== Exported protein 3 (PF3D7_1024800) in Plasmodium falciparum ==

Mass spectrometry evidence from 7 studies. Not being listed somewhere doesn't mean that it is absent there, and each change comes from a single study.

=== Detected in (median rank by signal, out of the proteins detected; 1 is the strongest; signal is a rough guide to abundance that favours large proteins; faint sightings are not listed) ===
- gametocytes [#180 of 4300 (1 study)]
- stage V gametocytes [#260 of 2300 (1 study)]
- cultured cells [#630 of 3800 (2 studies, 490 to 780)]
- asexual blood stage (Plasmodium falciparum with Homo sapiens) [#840 of 5900 (1 study)]
- cultured cells (Plasmodium falciparum with Homo sapiens) [#1100 of 2500 (1 study)]

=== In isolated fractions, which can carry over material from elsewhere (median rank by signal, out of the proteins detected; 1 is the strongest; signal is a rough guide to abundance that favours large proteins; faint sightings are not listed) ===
- gametocytes, 25-35% sucrose fraction [#220 of 1600 (1 study)]
- gametocytes, 35-45% sucrose fraction [#400 of 1700 (1 study)]
- gametocytes, 45-60% sucrose fraction [#450 of 1700 (1 study)]

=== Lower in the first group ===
- Plasmodium falciparum parasites in cultured human red blood cells, whole cell lysate | GID1 knockout vs wild type | 1.6× (n=5)
- Plasmodium falciparum parasites in cultured human red blood cells, whole cell lysate | GID2 knockout vs wild type | 3.1× (n=5)
- Plasmodium falciparum gametocytes in cultured human red blood cells | GD1 knockout vs wild type, day 3 | 1.7× (n=5)
- Plasmodium falciparum gametocytes in cultured human red blood cells | GD1 knockout vs wild type, day 5 | 1.5× (n=5)

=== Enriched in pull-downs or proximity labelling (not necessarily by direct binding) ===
- anti-FLAG pull-downs from stage V gametocytes of Plasmodium falciparum NF54/iGP2 | Pfs230-FLAG pull-down vs wild-type (untagged) pull-down | 3.2× (n=3)